COA1 (Cytochrome c oxidase assembly factor 1), Macaca fascicularis

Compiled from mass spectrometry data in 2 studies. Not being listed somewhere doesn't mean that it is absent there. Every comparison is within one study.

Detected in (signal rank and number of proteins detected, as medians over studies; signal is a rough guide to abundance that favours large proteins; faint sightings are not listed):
cerebral cortex: #2400 of 5300 (1 study)
spinal cord: #2600 of 5200 (1 study)
liver: #2800 of 4300 (1 study)